**40S ribosomal protein S4 (CTHT_0012920), Chaetomium thermophilum**

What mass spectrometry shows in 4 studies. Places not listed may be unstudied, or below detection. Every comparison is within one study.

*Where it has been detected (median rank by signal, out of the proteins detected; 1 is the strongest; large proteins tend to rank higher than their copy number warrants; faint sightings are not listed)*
  cultured cells | #69 of 5000 (1 study)
  mycelium | #270 of 3700 (1 study)

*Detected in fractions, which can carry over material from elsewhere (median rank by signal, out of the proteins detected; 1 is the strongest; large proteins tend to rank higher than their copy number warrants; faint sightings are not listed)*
  cultured cells, high-molecular-weight SEC fractions | #29 of 3000 (1 study)

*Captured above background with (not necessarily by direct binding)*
  IgG-Sepharose TAP pull-outs from mycelium of Chaetomium thermophilum; Naa15 pull-down vs untagged wild-type control: 3.7-fold (n=3)